# Arabidopsis thaliana AT4g17010/dl4535w (DL4535W) [Q94AX0]

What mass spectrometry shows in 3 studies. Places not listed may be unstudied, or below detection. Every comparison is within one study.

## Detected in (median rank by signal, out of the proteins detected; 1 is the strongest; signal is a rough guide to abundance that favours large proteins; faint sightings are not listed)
• whole plant — no. 2200 of 10000 (1 study)
• mature pollen — no. 2400 of 3700 (1 study)

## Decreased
• Cvi-0 vs Col-0, imbibed seeds, polysomal fraction, in seeds of Arabidopsis thaliana accession Cvi-0 vs seeds of Arabidopsis thaliana accession Col-0: 3.1-fold (n=3)